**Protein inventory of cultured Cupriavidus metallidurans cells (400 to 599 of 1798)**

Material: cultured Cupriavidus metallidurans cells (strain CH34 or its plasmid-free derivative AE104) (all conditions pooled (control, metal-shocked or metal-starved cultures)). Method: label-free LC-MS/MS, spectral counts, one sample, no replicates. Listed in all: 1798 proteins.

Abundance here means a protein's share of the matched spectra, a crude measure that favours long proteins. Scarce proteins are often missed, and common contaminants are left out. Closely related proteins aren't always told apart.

400. rsmH (Ribosomal RNA small subunit methyltransferase H) [0.067%]
401. aroA (3-phosphoshikimate 1-carboxyvinyltransferase) [0.067%]
402. dsbC (Thiol:disulfide interchange protein) [0.065%]
403. Rmet_5936 (Luciferase-like monooxygenase) [0.065%]
404. Rmet_2540 (ABC-type transporter, periplasmic component, probable glutamate and aspartate transporter) [0.065%]
405. fusA2 (Elongation factor G 2) [0.065%]
406. polA (DNA polymerase I) [0.065%]
407. hisB (Imidazoleglycerol-phosphate dehydratase) [0.065%]
408. Rmet_0367 (Fe-S oxidoreductase FAD/FMN-containing dehydrogenase oxidoreductase protein) [0.065%]
409. Rmet_3374 (DUF1835 domain-containing protein) [0.065%]
410. dsbA (Thiol:disulfide interchange protein) [0.065%]
411. Rmet_3075 (DUF2147 domain-containing protein) [0.065%]
412. Rmet_0005 (Metal-dependent amidohydrolase (TAT secreted)) [0.065%]
413. Rmet_5065 (Activator of Hsp90 ATPase homologue 1/2-like C-terminal domain-containing protein) [0.065%]
414. gatB (Aspartyl/glutamyl-tRNA(Asn/Gln) amidotransferase subunit B) [0.065%]
415. groES (Co-chaperonin GroES) [0.065%]
416. purN (Phosphoribosylglycinamide formyltransferase) [0.065%]
417. ubiG (Ubiquinone biosynthesis O-methyltransferase) [0.065%]
418. ttk (Transcriptional regulator, TetR family) [0.065%]
419. Rmet_3937 (Transcriptional regulator) [0.062%]
420. rpsO (Small ribosomal subunit protein uS15) [0.062%]
421. ssb1 (Single-stranded DNA-binding protein) [0.062%]
422. Rmet_1135 (CBS domain-containing protein) [0.062%]
423. fbp (Peptidyl-prolyl cis-trans isomerase) [0.062%]
424. Rmet_3122 (Glutathione-dependent peroxiredoxin) [0.062%]
425. ldcC (Arginine/lysine/ornithine decarboxylase) [0.062%]
426. aroE (Shikimate dehydrogenase (NADP(+))) [0.062%]
427. purB (Adenylosuccinate lyase) [0.062%]
428. cysH (Adenosine 5'-phosphosulfate reductase) [0.062%]
429. folD (Bifunctional protein FolD) [0.062%]
430. Rmet_0945 (Acyl-CoA dehydrogenase) [0.062%]
431. Rmet_0020 (Fumarylacetoacetate hydrolase family protein) [0.062%]
432. Rmet_3153 (ABC-type branched-chain amino acid transport system, periplasmic component) [0.062%]
433. cysD (Sulfate adenylyltransferase subunit 2) [0.062%]
434. trpB (Tryptophan synthase beta chain) [0.062%]
435. Rmet_0077 (Ferritin-like domain-containing protein) [0.062%]
436. thiE (Thiamine monophosphate synthase) [0.062%]
437. recN (DNA repair protein RecN) [0.062%]
438. phhR (Two component transcriptional regulator, winged helix family) [0.062%]
439. dxs (1-deoxy-D-xylulose-5-phosphate synthase) [0.062%]
440. Rmet_4653 (Metal-dependent amidohydrolase with the TIM-barrel fold) [0.062%]
441. ribD (Riboflavin biosynthesis protein RibD) [0.062%]
442. gabD (Succinate-semialdehyde dehydrogenase I, NADP-dependent) [0.062%]
443. Rmet_0101 (Metallo-beta-lactamase superfamily protein) [0.062%]
444. cphA2 (Cyanophycin synthetase) [0.062%]
445. argE1 (Acetylornithine deacetylase) [0.062%]
446. pilY1 (PilY1, Type IV fimbrial biogenesis protein (Signal peptide)) [0.062%]
447. ubiD (3-octaprenyl-4-hydroxybenzoate carboxy-lyase) [0.06%]
448. merA (Mercuric reductase) [0.06%]
449. Rmet_1147 (Short-chain dehydrogenase/reductase SDR) [0.06%]
450. era (GTPase Era) [0.06%]
451. trpS (Tryptophan--tRNA ligase) [0.06%]
452. ohrB (Organic hydroperoxide resistance protein OhrB, 0smC family) [0.06%]
453. Rmet_2636 (Thioredoxin) [0.06%]
454. Rmet_5925 (PhnB-like domain-containing protein) [0.06%]
455. rpsC (Small ribosomal subunit protein uS3) [0.06%]
456. Rmet_5638 (DUF4198 domain-containing protein) [0.06%]
457. Rmet_2021 (NADPH-dependent FMN reductase) [0.06%]
458. Rmet_3570 (Transcriptional regulator, LysR family) [0.06%]
459. Rmet_0758 (Alkylhydroperoxidase AhpD core:Uncharacterized peroxidase-related protein) [0.06%]
460. fur (Ferric uptake regulation protein) [0.06%]
461. Rmet_2815 (DUF934 domain-containing protein) [0.06%]
462. soxX (Sulfur oxidation protein (SoxX)) [0.06%]
463. Rmet_4721 (Uncharacterized protein) [0.06%]
464. aatA (alanine transaminase) [0.06%]
465. prmA (Ribosomal protein L11 methyltransferase) [0.06%]
466. aroB (3-dehydroquinate synthase) [0.06%]
467. hemL (Glutamate-1-semialdehyde 2,1-aminomutase) [0.06%]
468. mltB (Membrane-bound lytic murein transglycosylase B) [0.06%]
469. rsmA (Ribosomal RNA small subunit methyltransferase A) [0.06%]
470. aroK (Shikimate kinase) [0.057%]
471. dksA (RNA polymerase-binding transcription factor DksA) [0.057%]
472. Rmet_0133 (YncI copper-binding domain-containing protein) [0.057%]
473. Rmet_2625 (Cytokinin riboside 5'-monophosphate phosphoribohydrolase) [0.057%]
474. soxZ (Sulfur oxidation protein (SoxZ)) [0.057%]
475. gpo (Glutathione peroxidase) [0.057%]
476. upp (Uracil phosphoribosyltransferase) [0.057%]
477. ybhB (Phospholipid-binding protein) [0.057%]
478. Rmet_0056 (DUF484 family protein) [0.057%]
479. hmgA (Homogentisate 1,2-dioxygenase) [0.057%]
480. Rmet_4033 (Transcriptional regulator, LysR family) [0.057%]
481. mnmG (tRNA uridine 5-carboxymethylaminomethyl modification enzyme MnmG) [0.057%]
482. serB (Phosphoserine phosphatase) [0.057%]
483. cbbI2 (Ribose-5-phosphate isomerase A) [0.057%]
484. ispH (4-hydroxy-3-methylbut-2-enyl diphosphate reductase) [0.057%]
485. rpsK (Small ribosomal subunit protein uS11) [0.057%]
486. xseA (Exodeoxyribonuclease 7 large subunit) [0.057%]
487. Rmet_2149 (Linear primary-alkylsulfatase) [0.057%]
488. phcB (Enzyme required for production of the extracellular factor (EF) 3-hydroxypalmitic acid methyl ester (3-OH PAME)) [0.057%]
489. mutS (DNA mismatch repair protein MutS) [0.057%]
490. Rmet_0531 (Short-chain alcohol dehydrogenase/3-hydroxyacyl-CoA dehydrogenase) [0.057%]
491. rutE (Putative NADH dehydrogenase/NAD(P)H nitroreductase Rmet_1009) [0.057%]
492. Rmet_2608 (GatB/YqeY domain-containing protein) [0.057%]
493. engB (Probable GTP-binding protein EngB) [0.057%]
494. amn (AMP nucleosidase) [0.057%]
495. nadA (Quinolinate synthase) [0.057%]
496. mpl (UDP-N-acetylmuramate--L-alanyl-gamma-D-glutamyl-meso-2,6-diaminoheptandioate ligase) [0.057%]
497. Rmet_2128 (Nucleoid-associated protein Rmet_2128) [0.057%]
498. pyrB (Aspartate carbamoyltransferase catalytic subunit) [0.057%]
499. ycaJ (Replication-associated recombination protein A) [0.057%]
500. yjgR (ATPase) [0.057%]
501. dapE (Succinyl-diaminopimelate desuccinylase) [0.057%]
502. Rmet_0855 (Uncharacterized stress-induced protein) [0.057%]
503. cfa (Cyclopropane-fatty-acyl-phospholipid synthase) [0.057%]
504. Rmet_2125 (L-carnitine dehydratase/bile acid-inducible protein) [0.057%]
505. ppc (Phosphoenolpyruvate carboxylase) [0.054%]
506. ttg2 (Toluene tolerance family protein) [0.054%]
507. fabZ (3-hydroxyacyl-[acyl-carrier-protein] dehydratase FabZ) [0.054%]
508. Rmet_0107 (Short-chain dehydrogenase/reductase SDR) [0.054%]
509. Rmet_5558 (Histone-like DNA-binding protein) [0.054%]
510. ilvI (Acetolactate synthase) [0.054%]
511. parE (DNA topoisomerase 4 subunit B) [0.054%]
512. ptsI (Phosphoenolpyruvate-protein phosphotransferase) [0.054%]
513. arnB (PLP-dependent aminotransferase, UDP-4-amino-4-deoxy-L-arabinose--oxoglutarate aminotransferase) [0.054%]
514. hbdA (3-hydroxybutyryl-CoA dehydrogenase) [0.054%]
515. minC (Probable septum site-determining protein MinC) [0.054%]
516. matB (Acyl-CoA synthetase (AMP-forming)/AMP-acid ligase II) [0.054%]
517. Rmet_1640 (ABC-type transporter, periplasmic component possible urea/short-chain amide ABC transporter up with Au) [0.054%]
518. Rmet_5788 (DSBA oxidoreductase) [0.054%]
519. yeaZ (O-Sialoglycoprotein endopeptidase) [0.054%]
520. murC (UDP-N-acetylmuramate--L-alanine ligase) [0.054%]
521. gntK (Gluconokinase) [0.054%]
522. kdsD2 (D-arabinose 5-phosphate isomerase) [0.054%]
523. phaC1 (Poly(3-hydroxybutyrate) polymerase) [0.054%]
524. pcp1 (Pyrrolidone-carboxylate peptidase) [0.054%]
525. accD (Acetyl-coenzyme A carboxylase carboxyl transferase subunit beta) [0.054%]
526. cbbE2 (Ribulose-phosphate 3-epimerase) [0.054%]
527. Rmet_5895 (L-carnitine dehydratase/bile acid-inducible protein F) [0.054%]
528. Rmet_5335 (Metallo-beta-lactamase putative exported protein) [0.052%]
529. rpsR (Small ribosomal subunit protein bS18) [0.052%]
530. Rmet_0090 (Response regulator, NarL-family) [0.052%]
531. grpE (Protein GrpE) [0.052%]
532. purE (N5-carboxyaminoimidazole ribonucleotide mutase) [0.052%]
533. hisD (Histidinol dehydrogenase) [0.052%]
534. asdA (Aminotransferase) [0.052%]
535. gpmB (Phosphoglycerate mutase 2 protein) [0.052%]
536. Rmet_0182 (Short chain dehydrogenase/reductase SDR, oxidoreductase protein) [0.052%]
537. Rmet_1472 (KAP P-loop) [0.052%]
538. Rmet_3379 (Transcriptional regulator, AsnC/Lrp-family) [0.052%]
539. rpsQ (Small ribosomal subunit protein uS17) [0.052%]
540. frr (Ribosome-recycling factor) [0.052%]
541. phaP (Phasin (PHA-granule associated protein)) [0.052%]
542. Rmet_3531 (Large extracellular alpha-helicalprotein) [0.052%]
543. ftsY (Signal recognition particle receptor FtsY) [0.052%]
544. Rmet_0389 (Enoyl-CoA hydratase/carnithine racemase) [0.052%]
545. dapC (Probable succinyldiaminopimelate aminotransferase protein) [0.052%]
546. tauA (Taurine ABC-type transporter, periplasmic component) [0.052%]
547. serB2 (Phosphoserine phosphatase) [0.052%]
548. hyi1 (Hydroxypyruvate isomerase) [0.052%]
549. dfp (Coenzyme A biosynthesis bifunctional protein CoaBC) [0.052%]
550. Rmet_1063 (Ferredoxin--NADP reductase 1) [0.049%]
551. Rmet_5104 (Nicotinamide-nucleotide adenylyltransferase) [0.049%]
552. glmM (Phosphoglucosamine mutase) [0.049%]
553. ribBA (3,4-dihydroxy-2-butanone 4-phosphate synthase) [0.049%]
554. Rmet_1205 (Transcriptional regulator, IclR family) [0.049%]
555. hldD (ADP-L-glycero-D-manno-heptose-6-epimerase) [0.049%]
556. rsuA1 (Dual-specificity RNA pseudouridine synthase RluF) [0.049%]
557. apaH (Bis(5'-nucleosyl)-tetraphosphatase, symmetrical) [0.049%]
558. Rmet_4188 (Transcriptional regulator, TetR family) [0.049%]
559. Rmet_2064 (Competence-damage protein) [0.049%]
560. yeaG (Serine protein kinase) [0.049%]
561. Rmet_2490 (Citrate lyase beta subunit (CitE)) [0.049%]
562. Rmet_4859 (NADH-depentdent flavin oxidoreductase) [0.049%]
563. nadC (Probable nicotinate-nucleotide pyrophosphorylase [carboxylating]) [0.049%]
564. Rmet_2240 (Uncharacterized protein) [0.049%]
565. Rmet_1873 (Amidase) [0.049%]
566. Rmet_1807 (ADP-glucose pyrophosphorylase) [0.049%]
567. gatA (Glutamyl-tRNA(Gln) amidotransferase subunit A) [0.049%]
568. lolA (Outer-membrane lipoprotein carrier protein) [0.049%]
569. rluD (Ribosomal large subunit pseudouridine synthase D) [0.049%]
570. Rmet_2119 (NADPH:quinone oxidoreductase) [0.049%]
571. dat (D-amino-acid transaminase, aminotransferase class IV ( D-alanine transaminase)) [0.049%]
572. prfB (Peptide chain release factor 2) [0.049%]
573. rsfS (Ribosomal silencing factor RsfS) [0.049%]
574. Rmet_3673 (Transcriptional regulator, PadR-like family) [0.049%]
575. Rmet_1863 (Acyl-CoA synthetase (AMP-forming)/AMP-acid ligase II) [0.049%]
576. lpxD (UDP-3-O-acylglucosamine N-acyltransferase) [0.049%]
577. mreB (Cell shape-determining protein MreB) [0.047%]
578. accC (Acetyl-CoA carboxylase, biotin carboxylase subunit) [0.047%]
579. ubiX (Flavin prenyltransferase UbiX) [0.047%]
580. Rmet_2888 (Luciferase-like monooxygenase) [0.047%]
581. Rmet_5911 (Peptidase M16-like protein, possible Zn-dependent) [0.047%]
582. bug (Extra-cytoplasmic solute receptor protein) [0.047%]
583. surE (5'-nucleotidase SurE) [0.047%]
584. hemK1 (Methylase of polypeptide chain release factors) [0.047%]
585. Rmet_3459 (SPFH domain-containing protein) [0.047%]
586. yedY (Protein-methionine-sulfoxide reductase catalytic subunit MsrP) [0.047%]
587. Rmet_3645 (Carboxymethylenebutenolidase (Dienelactone) hydrolase (DLH)) [0.047%]
588. rpoS (RNA polymerase sigma factor RpoS) [0.047%]
589. Rmet_1226 (Extracellular ligand-binding receptor) [0.047%]
590. rplX (Large ribosomal subunit protein uL24) [0.047%]
591. tolB (Tol-Pal system protein TolB) [0.047%]
592. Rmet_3627 (Deoxygenase) [0.047%]
593. Rmet_0192 (Type-4 fimbrial biogenesis pilY1-related protein) [0.047%]
594. Rmet_3485 (Putative glutamate--cysteine ligase 2) [0.047%]
595. Rmet_5572 (Dyp-type peroxidase) [0.047%]
596. Rmet_2094 (NAD-dependent epimerase/dehydratase) [0.047%]
597. Rmet_1072 (JmjC domain-containing protein) [0.047%]
598. sun (tRNA and rRNA cytosine-C5-methylase (Sun protein)) [0.047%]
599. Rmet_0518 (Cys-tRNA(Pro)/Cys-tRNA(Cys) deacylase) [0.047%]